Rattus norvegicus Clic2 – Chloride intracellular channel protein 2 [Q5M883]

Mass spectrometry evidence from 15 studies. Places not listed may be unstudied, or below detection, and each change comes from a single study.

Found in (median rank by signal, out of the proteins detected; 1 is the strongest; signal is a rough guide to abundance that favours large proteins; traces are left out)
- glomerulus	rank 1800 of 6200 (1 study)
- cardiomyocytes	rank 1900 of 3500 (2 studies, 1800 to 2000)
- cardiac fibroblasts	rank 1800 of 2800 (1 study)
- thymus	rank 2200 of 3800 (1 study)
- left atrium	rank 2900 of 5600 (1 study)
- left ventricle	rank 2900 of 5400 (1 study)
- right atrium	rank 3000 of 5700 (1 study)
- right ventricle	rank 3000 of 5300 (1 study)
- kidney	rank 3600 of 7600 (2 studies, 2800 to 4400)
- atrial cardiomyocytes	rank 2900 of 4400 (1 study)
- heart	rank 3400 of 5500 (4 studies, 2600 to 3700)
- kidney tubules	rank 3500 of 5900 (1 study)
- bone marrow mesenchymal stromal cells	rank 4800 of 7300 (1 study)
- neurointermediate lobe of pituitary	rank 5300 of 7800 (1 study)

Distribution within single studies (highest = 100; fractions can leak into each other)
- microvascular fragment spheroids 100

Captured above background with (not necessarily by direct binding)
- AKAP2 immunoprecipitation vs control IgG, in anti-AKAP2 immunoprecipitations from primary rat cardiac fibroblasts: 130x (n=3)

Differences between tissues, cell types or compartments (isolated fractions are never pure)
- tubules vs glomeruli, after ex vivo perifusion, in Rattus norvegicus: 5.3x lower (n=3)